Metabolites in fasting serum of healthy adults by negative-mode UPLC-QTOF mass spectrometry

Serum was drawn after an 8-hour fast from healthy adults with normal glucose tolerance, matched for age, sex and body mass index. The volunteers were recruited to compare carriers of different versions of a genetic variant linked to schizophrenia and type 2 diabetes. Here all samples are considered together. Metabolites were extracted with acetonitrile–methanol and analysed by reversed-phase liquid chromatography with time-of-flight mass spectrometry in negative ion mode, which favours acidic molecules such as fatty acids and bile acids.

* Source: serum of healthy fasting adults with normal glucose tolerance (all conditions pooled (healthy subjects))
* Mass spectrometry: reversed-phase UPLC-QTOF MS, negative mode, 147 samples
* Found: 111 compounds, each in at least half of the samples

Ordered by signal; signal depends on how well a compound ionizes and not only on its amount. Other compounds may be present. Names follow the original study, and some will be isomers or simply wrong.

* Linoleic acid
* Palmitic acid
* Arachidonic acid
* Linolenic acid
* Docosahexaenoic acid
* Eicosadienoic acid
* Eicosenoic acid
* Myristic acid
* Dihomo-gamma-linolenic acid
* Adrenic acid
* Tryptophan
* Hippuric acid
* Lactic acid
* Eicosapentaenoic acid
* Heptadecanoic acid
* Lauric acid
* Phenylalanine
* myo-Inositol
* Docosapentaenoic acid
* Pyroglutamic acid
* Isoleucine
* Taurine
* Pentadecanoic acid
* Chenodeoxycholic acid
* Capric acid
* Valine
* Glutamic acid
* 4-Hydroxybenzaldehyde
* 3-Hydroxybutyric acid
* Glutamine
* Murocholic acid
* Ursodeoxycholic acid
* 3-Ketocholanic acid
* Aspartic acid
* 4-Aminobutyric acid
* N-Acetylserotonin
* Pyridoxal
* Paraxanthine
* N-Acetylornithine
* Creatinine
* Cholic acid
* 4-Hydroxyphenyllactic acid
* 2-Methyl-4-pentenoic acid
* Isocaproic acid
* Proline
* Tyrosine
* Homoserine
* Theanine
* Uridine
* N-alpha-Acetyllysine
* Theophylline
* Hexadecatrienoic acid
* Adenine
* Hydroxyproline
* Hydrocortisone
* Glycine
* 5-Phenylvaleric acid
* Stearic acid
* Isovaleric acid
* p-Coumaric acid
* O-Acetylserine
* 5-Aminolevulinic acid
* Uracil
* Citrulline
* 3-Methylindole
* Inosine
* Asparagine
* 5-Methoxytryptophan
* 5-Hydroxytryptophan
* Quinic acid
* 7-Ketolithocholic acid
* Alanine
* Indole
* Allantoin
* Mandelic acid
* Apocholic acid
* 2-Hydroxy-3-methylbutyric acid
* Fumaric acid
* Thyroxine
* Shikimic acid
* N-Oleoylethanolamine
* 2-Hydroxyisocaproic acid
* Norepinephrine
* Histidine
* Cinnamic acid
* 3-Methylxanthine
* Pipecolic acid
* Citric acid
* Indole-3-acetonitrile
* Hyodeoxycholic acid
* N-Acetylmethionine
* Isolithocholic acid
* Lithocholic acid
* 23-Nordeoxycholic acid
* Valeric acid
* Deoxycholic acid
* 1-Methyluric acid
* Genistein
* Urocanic acid
* Formylglycine
* Glycolithocholic acid
* Gentisic acid
* Azelaic acid
* Xylitol
* Guanosine
* Xanthosine
* Arabinose
* Maltose
* 3,4-Dehydroproline
* 2'-O-Methyladenosine
* Leucine

Free fatty acids dominate, led by linoleic and palmitic acid with arachidonic, linolenic and docosahexaenoic acid further down, reflecting how readily carboxylic acids ionize in negative mode. Bile acids such as chenodeoxycholic and ursodeoxycholic acid appear, as do caffeine breakdown products like paraxanthine and theophylline that come from the diet. Mass spectrometry alone cannot tell cis and trans fatty acid isomers apart.